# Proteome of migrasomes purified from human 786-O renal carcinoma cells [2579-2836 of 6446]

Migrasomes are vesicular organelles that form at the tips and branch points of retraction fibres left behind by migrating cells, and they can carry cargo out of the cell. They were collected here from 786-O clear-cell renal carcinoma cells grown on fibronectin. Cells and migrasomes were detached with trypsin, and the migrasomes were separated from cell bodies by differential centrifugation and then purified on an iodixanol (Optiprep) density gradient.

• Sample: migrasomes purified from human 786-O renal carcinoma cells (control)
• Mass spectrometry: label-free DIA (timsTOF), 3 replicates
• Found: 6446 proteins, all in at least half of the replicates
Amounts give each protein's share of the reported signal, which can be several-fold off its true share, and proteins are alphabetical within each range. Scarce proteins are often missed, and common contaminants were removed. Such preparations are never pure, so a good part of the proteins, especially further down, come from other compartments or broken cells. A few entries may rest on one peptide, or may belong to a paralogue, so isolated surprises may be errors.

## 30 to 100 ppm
AAGAB (Alpha- and gamma-adaptin-binding protein p34): usual location: cytoplasm and cytosol; ACSS1 (Acetyl-coenzyme A synthetase 2-like, mitochondrial): usual location: mitochondrion; ADAMTS1 (A disintegrin and metalloproteinase with thrombospondin motifs 1): usual location: secreted and extracellular space; AGO2 (Protein argonaute-2): usual location: cytoplasm and p-body; AGPAT4 (1-acyl-sn-glycerol-3-phosphate acyltransferase delta): usual location: endoplasmic reticulum; ANKS1A (Ankyrin repeat and SAM domain-containing protein 1A): usual location: cytoplasm and cell projection; ANLN (Anillin): usual location: nucleus and cytoplasm; ANP32A (Acidic leucine-rich nuclear phosphoprotein 32 family member A): usual location: nucleus and cytoplasm; ARPC5 (Actin-related protein 2/3 complex subunit 5): usual location: cytoplasm and cytoskeleton; ARSA (Arylsulfatase A): usual location: endoplasmic reticulum and lysosome; ASRGL1 (Isoaspartyl peptidase/L-asparaginase): usual location: cytoplasm; ATP6V1B2 (V-type proton ATPase subunit B, brain isoform): usual location: apical cell membrane and melanosome; ATP6V1G1 (V-type proton ATPase subunit G 1): usual location: apical cell membrane; ATP6V1H (V-type proton ATPase subunit H): usual location: cytoplasmic vesicle and clathrin-coated vesicle membrane; BABAM2 (BRISC and BRCA1-A complex member 2): usual location: cytoplasm and nucleus; BAX (Apoptosis regulator BAX): usual location: mitochondrion and cytoplasm.
BLVRA (Biliverdin reductase A): usual location: cytoplasm and cytosol; BRAT1 (Integrator complex assembly factor BRAT1): usual location: nucleus and cytoplasm; C1GALT1C1 (C1GALT1-specific chaperone 1): usual location: membrane; CA3 (Carbonic anhydrase 3): usual location: cytoplasm; CAMLG (Guided entry of tail-anchored proteins factor CAMLG): usual location: endoplasmic reticulum; CARS1 (Cysteine--tRNA ligase, cytoplasmic): usual location: cytoplasm; CASP7 (Caspase-7): usual location: cytoplasm and cytosol; CAV2 (Caveolin-2): usual location: nucleus and cytoplasm; CCDC43 (Coiled-coil domain-containing protein 43); CCDC90B (Coiled-coil domain-containing protein 90B, mitochondrial): usual location: mitochondrion; CCM2 (Cerebral cavernous malformations 2 protein): usual location: cytoplasm; CDCA8 (Borealin): usual location: nucleus and nucleolus; CDKAL1 (Threonylcarbamoyladenosine tRNA methylthiotransferase): usual location: endoplasmic reticulum; CHMP4A (Charged multivesicular body protein 4a): usual location: cytoplasmic vesicle membrane and late endosome membrane; CHODL (Chondrolectin): usual location: cytoplasm and membrane; CHST11 (Carbohydrate sulfotransferase 11): usual location: Golgi.
CLMP (CXADR-like membrane protein): usual location: cell junction and tight junction; COLGALT2 (Procollagen galactosyltransferase 2): usual location: endoplasmic reticulum; COMTD1 (Catechol O-methyltransferase domain-containing protein 1): usual location: membrane; COX18 (Cytochrome c oxidase assembly protein COX18, mitochondrial): usual location: mitochondrion; CROT (Peroxisomal carnitine O-octanoyltransferase): usual location: peroxisome; CSNK1A1 (Casein kinase I isoform alpha): usual location: cytoplasm and cytoskeleton; CTDSP2 (Carboxy-terminal domain RNA polymerase II polypeptide A small phosphatase 2): usual location: nucleus; CTSA (Lysosomal protective protein): usual location: lysosome; CUL2 (Cullin-2): usual location: nucleus; CYP51A1 (Lanosterol 14-alpha demethylase): usual location: endoplasmic reticulum and microsome membrane; CYTH1 (Cytohesin-1): usual location: cell membrane and cytoplasm; DCAF7 (DDB1- and CUL4-associated factor 7): usual location: cytoplasm and nucleus; DCBLD2 (Discoidin, CUB and LCCL domain-containing protein 2): usual location: membrane; DDX47 (Probable ATP-dependent RNA helicase DDX47): usual location: nucleus and nucleolus; DENR (Density-regulated protein): usual location: cytoplasm; DIAPH2 (Protein diaphanous homolog 2): usual location: cytoplasm and cytosol.
DIAPH3 (Protein diaphanous homolog 3): usual location: cytoplasm and nucleus; DMAC2L (ATP synthase subunit s, mitochondrial): usual location: mitochondrion; DNAJB6 (DnaJ homolog subfamily B member 6): usual location: cytoplasm and perinuclear region; DNM3 (Dynamin-3): usual location: cytoplasm and cytoskeleton; DNMBP (Dynamin-binding protein): usual location: cytoplasm and Golgi; DRAP1 (Dr1-associated corepressor): usual location: nucleus; DRG2 (Developmentally-regulated GTP-binding protein 2): usual location: nucleus and cytoplasm; DSP (Desmoplakin): usual location: cell junction and desmosome; DUS2 (tRNA-dihydrouridine(20) synthase [NAD(P)+]-like): usual location: cytoplasm and endoplasmic reticulum; DYNLL1 (Dynein light chain 1, cytoplasmic): usual location: cytoplasm and cytoskeleton; EEF1E1 (Eukaryotic translation elongation factor 1 epsilon-1): usual location: cytoplasm and cytosol; EEIG1 (Early estrogen-induced gene 1 protein): usual location: nucleus and cytoplasm; EIF1AD (Probable RNA-binding protein EIF1AD): usual location: nucleus; EIF2AK2 (Interferon-induced, double-stranded RNA-activated protein kinase): usual location: cytoplasm and nucleus; EIF4A2 (Eukaryotic initiation factor 4A-II); EIF5A2 (Eukaryotic translation initiation factor 5A-2): usual location: cytoplasm and nucleus.
ELOB (Elongin-B): usual location: nucleus; EMC9 (ER membrane protein complex subunit 9): usual location: endoplasmic reticulum; EPS15 (Epidermal growth factor receptor substrate 15): usual location: cytoplasm and cell membrane; EWSR1 (RNA-binding protein EWS): usual location: nucleus and cytoplasm; EXOC6B (Exocyst complex component 6B); EXOSC10 (Exosome complex component 10): usual location: cytoplasm and nucleus; EXTL3 (Exostosin-like 3): usual location: endoplasmic reticulum and Golgi; F11R (Junctional adhesion molecule A): usual location: cell junction and tight junction; FAH (Fumarylacetoacetase); FAIM (Fas apoptotic inhibitory molecule 1): usual location: cytoplasm; FAM91A1 (Protein FAM91A1): usual location: Golgi and cytoplasmic vesicle; FAM98A (Protein FAM98A); FARP1 (FERM, ARHGEF and pleckstrin domain-containing protein 1): usual location: cell membrane and synapse; FBXO22 (F-box only protein 22): usual location: cytoplasm and nucleus; FIBP (Acidic fibroblast growth factor intracellular-binding protein): usual location: nucleus and endomembrane system; FKBP7 (Peptidyl-prolyl cis-trans isomerase FKBP7): usual location: endoplasmic reticulum.
FKBP8 (Peptidyl-prolyl cis-trans isomerase FKBP8): usual location: mitochondrion; FMR1 (Fragile X messenger ribonucleoprotein 1): usual location: cytoplasm and cytoplasmic ribonucleoprotein granule; FNBP1 (Formin-binding protein 1): usual location: cytoplasm and cytoskeleton; FTL (Ferritin light chain): usual location: cytoplasmic vesicle and autophagosome; FUS (RNA-binding protein FUS): usual location: nucleus; FXN (Frataxin, mitochondrial): usual location: mitochondrion and cytoplasm; GABARAPL1 (Gamma-aminobutyric acid receptor-associated protein-like 1): usual location: cytoplasmic vesicle and autophagosome; GAPVD1 (GTPase-activating protein and VPS9 domain-containing protein 1): usual location: membrane and endosome; GGT7 (Glutathione hydrolase 7): usual location: membrane; GLIPR1 (Glioma pathogenesis-related protein 1): usual location: membrane; GNG10 (Guanine nucleotide-binding protein G(I)/G(S)/G(O) subunit gamma-10): usual location: cell membrane; GOLGB1 (Golgin subfamily B member 1): usual location: Golgi; GPC4 (Glypican-4): usual location: cell membrane and secreted; GPHN (Gephyrin): usual location: postsynaptic cell membrane and cell membrane; GPX8 (Probable glutathione peroxidase 8): usual location: membrane; GRIPAP1 (GRIP1-associated protein 1): usual location: early endosome membrane and recycling endosome membrane.
GRK6 (G protein-coupled receptor kinase 6): usual location: membrane; GSDME (Gasdermin-E): usual location: cell membrane and cytoplasm; GTPBP1 (GTP-binding protein 1): usual location: cytoplasm; HAUS2 (HAUS augmin-like complex subunit 2): usual location: cytoplasm and cytoskeleton; HIP1 (Huntingtin-interacting protein 1): usual location: cytoplasm and nucleus; HSDL1 (Inactive hydroxysteroid dehydrogenase-like protein 1): usual location: mitochondrion; HTD2 (Hydroxyacyl-thioester dehydratase type 2, mitochondrial): usual location: mitochondrion; IFIH1 (Interferon-induced helicase C domain-containing protein 1): usual location: cytoplasm and nucleus; IFIT3 (Interferon-induced protein with tetratricopeptide repeats 3): usual location: cytoplasm and mitochondrion; IGSF3 (Immunoglobulin superfamily member 3): usual location: membrane; IPO8 (Importin-8): usual location: cytoplasm and nucleus; IQGAP3 (Ras GTPase-activating-like protein IQGAP3); JAGN1 (Protein jagunal homolog 1): usual location: endoplasmic reticulum; KIAA1328 (Protein hinderin); KLC3 (Kinesin light chain 3): usual location: cytoplasm and cytoskeleton; KTN1 (Kinectin): usual location: endoplasmic reticulum.
LAMA3 (Laminin subunit alpha-3): usual location: secreted and extracellular space; LAMTOR3 (Ragulator complex protein LAMTOR3): usual location: late endosome membrane; LCP1 (Plastin-2): usual location: cytoplasm and cytoskeleton; LDAH (Lipid droplet-associated hydrolase): usual location: lipid droplet and endoplasmic reticulum; LEMD3 (Inner nuclear membrane protein Man1): usual location: nucleus; LRCH3 (DISP complex protein LRCH3): usual location: cytoplasm; LRP1 (Prolow-density lipoprotein receptor-related protein 1): usual location: cell membrane and membrane; LRRC40 (Leucine-rich repeat-containing protein 40); LRRC47 (Leucine-rich repeat-containing protein 47); MACROD1 (ADP-ribose glycohydrolase MACROD1): usual location: nucleus; MAP1B (Microtubule-associated protein 1B): usual location: cytoplasm and cytoskeleton; MAP2K4 (Dual specificity mitogen-activated protein kinase kinase 4): usual location: cytoplasm and nucleus; MBLAC2 (Acyl-coenzyme A thioesterase MBLAC2): usual location: endoplasmic reticulum and cell membrane; MCM6 (DNA replication licensing factor MCM6): usual location: nucleus and chromosome; MGAT2 (Alpha-1,6-mannosyl-glycoprotein 2-beta-N-acetylglucosaminyltransferase): usual location: Golgi; MIA2 (Melanoma inhibitory activity protein 2): usual location: endoplasmic reticulum.
MICA (MHC class I polypeptide-related sequence A): usual location: cell membrane and cytoplasm; MLF2 (Myeloid leukemia factor 2): usual location: cytoplasm and nucleus; MMGT1 (ER membrane protein complex subunit 5): usual location: endoplasmic reticulum and Golgi; MPI (Mannose-6-phosphate isomerase): usual location: cytoplasm; MRPL58 (Large ribosomal subunit protein mL62): usual location: mitochondrion; MTO1 (5-taurinomethyluridine-[tRNA] synthase subunit MTO1, mitochondrial): usual location: mitochondrion; MTOR (Serine/threonine-protein kinase mTOR): usual location: lysosome and endoplasmic reticulum; MYCBP (c-Myc-binding protein): usual location: cytoplasm and nucleus; MYO9B (Unconventional myosin-IXb): usual location: cytoplasm and cell cortex; NAA20 (N-alpha-acetyltransferase 20): usual location: cytoplasm and nucleus; NAT10 (RNA cytidine acetyltransferase): usual location: nucleus and nucleolus; NDC1 (Nucleoporin NDC1): usual location: nucleus and nuclear pore complex; NDUFA6 (NADH dehydrogenase [ubiquinone] 1 alpha subcomplex subunit 6): usual location: mitochondrion; NDUFAF6 (NADH dehydrogenase (ubiquinone) complex I, assembly factor 6): usual location: mitochondrion and cytoplasm; NDUFB1 (NADH dehydrogenase [ubiquinone] 1 beta subcomplex subunit 1): usual location: mitochondrion; NECTIN2 (Nectin-2): usual location: cell membrane.
NEK6 (Serine/threonine-protein kinase Nek6): usual location: cytoplasm and nucleus; NT5C (5'(3')-deoxyribonucleotidase, cytosolic type): usual location: cytoplasm; NT5C3B (7-methylguanosine phosphate-specific 5'-nucleotidase): usual location: cytoplasm; NUP107 (Nuclear pore complex protein Nup107): usual location: nucleus and nuclear pore complex; NUP88 (Nuclear pore complex protein Nup88): usual location: nucleus and nuclear pore complex; NXN (Nucleoredoxin): usual location: cytoplasm and cytosol; OSBPL9 (Oxysterol-binding protein-related protein 9): usual location: late endosome membrane and Golgi; P3H4 (Endoplasmic reticulum protein SC65): usual location: endoplasmic reticulum; PABPN1 (Polyadenylate-binding protein 2): usual location: nucleus and cytoplasm; PACSIN3 (Protein kinase C and casein kinase substrate in neurons protein 3): usual location: cytoplasm and cell membrane; PAK1IP1 (p21-activated protein kinase-interacting protein 1): usual location: nucleus and nucleolus; PDE12 (2',5'-phosphodiesterase 12): usual location: mitochondrion; PEX11B (Peroxisomal membrane protein 11B): usual location: peroxisome; PEX26 (Peroxisome assembly protein 26): usual location: peroxisome; PGAM4 (Probable phosphoglycerate mutase 4); PHLDA2 (Pleckstrin homology-like domain family A member 2): usual location: cytoplasm and membrane.
PKN1 (Serine/threonine-protein kinase N1): usual location: cytoplasm and nucleus; PLEK (Pleckstrin); PLEKHA2 (Pleckstrin homology domain-containing family A member 2): usual location: cytoplasm and cell membrane; PLEKHA5 (Pleckstrin homology domain-containing family A member 5): usual location: cytoplasm; PLS1 (Plastin-1): usual location: cytoplasm and cell projection; POLR1C (DNA-directed RNA polymerases I and III subunit RPAC1): usual location: nucleus and nucleolus; PPME1 (Protein phosphatase methylesterase 1); PPP1R16A (Protein phosphatase 1 regulatory subunit 16A): usual location: cell membrane; PPP1R18 (Phostensin): usual location: cytoplasm and cytoskeleton; PPP1R2 (Protein phosphatase inhibitor 2); PPP2R5E (Serine/threonine-protein phosphatase 2A 56 kDa regulatory subunit epsilon isoform): usual location: cytoplasm; PPP6C (Serine/threonine-protein phosphatase 6 catalytic subunit): usual location: mitochondrion and cytoplasm; PRKCE (Protein kinase C epsilon type): usual location: cytoplasm and cytoskeleton; PRP4K (Serine/threonine-protein kinase PRP4 homolog): usual location: nucleus and chromosome; PRPS2 (Ribose-phosphate pyrophosphokinase 2); PSMD10 (26S proteasome non-ATPase regulatory subunit 10): usual location: cytoplasm and nucleus.
PSMD14 (26S proteasome non-ATPase regulatory subunit 14); PTBP3 (Polypyrimidine tract-binding protein 3); PTRH1 (Peptidyl-tRNA hydrolase); QRSL1 (Glutamyl-tRNA(Gln) amidotransferase subunit A, mitochondrial): usual location: mitochondrion; RAB12 (Ras-related protein Rab-12): usual location: recycling endosome membrane and lysosome; RAB27B (Ras-related protein Rab-27B): usual location: membrane and late endosome; RABGAP1L (Rab GTPase-activating protein 1-like): usual location: cytoplasmic vesicle and early endosome; RABGGTB (Geranylgeranyl transferase type-2 subunit beta); RAF1 (RAF proto-oncogene serine/threonine-protein kinase): usual location: cytoplasm and cell membrane; RANBP6 (Ran-binding protein 6): usual location: cytoplasm and nucleus; RAP2A (Ras-related protein Rap-2a): usual location: midbody and cell projection; RBPMS (RNA-binding protein with multiple splicing): usual location: nucleus and cytoplasm; RCE1 (CAAX prenyl protease 2): usual location: endoplasmic reticulum; RFC4 (Replication factor C subunit 4): usual location: nucleus; RFK (Riboflavin kinase): usual location: cytoplasm; RNF25 (E3 ubiquitin-protein ligase RNF25): usual location: cytoplasm.
RPL7L1 (Ribosomal protein uL30-like); RPS27L (Ribosomal protein eS27-like); RPUSD3 (Mitochondrial mRNA pseudouridine synthase RPUSD3): usual location: mitochondrion; RUFY1 (RUN and FYVE domain-containing protein 1): usual location: early endosome membrane; RUNX2 (Runt-related transcription factor 2): usual location: nucleus and cytoplasm; SBF1 (Myotubularin-related protein 5): usual location: cytoplasm and perinuclear region; SCAMP2 (Secretory carrier-associated membrane protein 2): usual location: Golgi and recycling endosome membrane; SCAMP4 (Secretory carrier-associated membrane protein 4): usual location: membrane; SCPEP1 (Retinoid-inducible serine carboxypeptidase): usual location: secreted; SDC1 (Syndecan-1): usual location: membrane and secreted; SELENOM (Selenoprotein M): usual location: cytoplasm and perinuclear region; SERINC3 (Serine incorporator 3): usual location: cell membrane and Golgi; SF3A3 (Splicing factor 3A subunit 3): usual location: nucleus; SF3B5 (Splicing factor 3B subunit 5): usual location: nucleus; SIRPA (Tyrosine-protein phosphatase non-receptor type substrate 1): usual location: membrane; SKP1 (S-phase kinase-associated protein 1).
SLC25A32 (Solute carrier family 25 member 32): usual location: mitochondrion; SLC2A8 (Solute carrier family 2, facilitated glucose transporter member 8): usual location: cell membrane and cytoplasmic vesicle membrane; SLC35B2 (Adenosine 3'-phospho 5'-phosphosulfate transporter 1): usual location: Golgi; SLC7A1 (High affinity cationic amino acid transporter 1): usual location: cell membrane; SMARCA5 (SWI/SNF-related matrix-associated actin-dependent regulator of chromatin subfamily A member 5): usual location: nucleus and chromosome; SNRNP200 (U5 small nuclear ribonucleoprotein 200 kDa helicase): usual location: nucleus; SNX8 (Sorting nexin-8): usual location: early endosome membrane; SORT1 (Sortilin): usual location: Golgi and endosome membrane; SPAG1 (Sperm-associated antigen 1): usual location: cytoplasm and dynein axonemal particle; SPG7 (Mitochondrial inner membrane m-AAA protease component paraplegin): usual location: mitochondrion; STRN (Striatin): usual location: cytoplasm and membrane; STX11 (Syntaxin-11): usual location: membrane and Golgi; TACC3 (Transforming acidic coiled-coil-containing protein 3): usual location: cytoplasm and cytoskeleton; TBC1D10A (TBC1 domain family member 10A): usual location: cell projection and microvillus; TBC1D2B (TBC1 domain family member 2B): usual location: early endosome; THUMPD3 (tRNA (guanine(6)-N(2))-methyltransferase THUMP3): usual location: cytoplasm.
TLE1/TLE4 (Transducin-like enhancer protein 1): usual location: nucleus; TM7SF3 (Transmembrane 7 superfamily member 3): usual location: cell membrane; TMEM120B (Transmembrane protein 120B): usual location: nucleus; TMEM35B (Transmembrane protein 35B): usual location: membrane; TOP1 (DNA topoisomerase 1): usual location: nucleus and nucleolus; TPR (Nucleoprotein TPR): usual location: nucleus and nuclear pore complex; TPST2 (Protein-tyrosine sulfotransferase 2): usual location: Golgi; TRA2B (Transformer-2 protein homolog beta): usual location: nucleus; TRIP12 (E3 ubiquitin-protein ligase TRIP12): usual location: nucleus and nucleoplasm; TRMT2B (tRNA (uracil-5-)-methyltransferase homolog B): usual location: mitochondrion; TRMU (Mitochondrial tRNA-specific 2-thiouridylase 1): usual location: mitochondrion; TRUB2 (Pseudouridylate synthase TRUB2, mitochondrial): usual location: mitochondrion; TSNAX (Translin-associated protein X): usual location: cytoplasm and perinuclear region; TSPAN13 (Tetraspanin-13): usual location: membrane; TSPAN9 (Tetraspanin-9): usual location: membrane; TTC38 (Tetratricopeptide repeat protein 38).
TTI1 (TELO2-interacting protein 1 homolog): usual location: cytoplasm; TUBB1 (Tubulin beta-1 chain): usual location: cytoplasm and cytoskeleton; TUBG1 (Tubulin gamma-1 chain): usual location: cytoplasm and cytoskeleton; TWSG1 (Twisted gastrulation protein homolog 1): usual location: secreted; UAP1 (UDP-N-acetylhexosamine pyrophosphorylase): usual location: cytoplasm and cytosol; UBE2D3/UBE2D2 (Ubiquitin-conjugating enzyme E2 D3): usual location: cell membrane and endosome membrane; UBFD1 (Ubiquitin domain-containing protein UBFD1); USP10 (Ubiquitin carboxyl-terminal hydrolase 10): usual location: cytoplasm and nucleus; USP15 (Ubiquitin carboxyl-terminal hydrolase 15): usual location: cytoplasm and nucleus; UTP6 (U3 small nucleolar RNA-associated protein 6 homolog): usual location: nucleus and nucleolus; VLDLR (Very low-density lipoprotein receptor): usual location: cell membrane and membrane; VMA12 (Vacuolar ATPase assembly protein VMA12): usual location: cytoplasmic vesicle and copi-coated vesicle membrane; VPS25 (Vacuolar protein-sorting-associated protein 25): usual location: cytoplasm and endosome membrane; VPS33B (Vacuolar protein sorting-associated protein 33B): usual location: late endosome membrane and lysosome; WDR11 (WD repeat-containing protein 11): usual location: cytoplasm and cytoskeleton; WWC1 (Protein KIBRA): usual location: cytoplasm and perinuclear region.
YIF1B (Protein YIF1B): usual location: endoplasmic reticulum and Golgi; ZNRD2 (Protein ZNRD2): usual location: cytoplasm.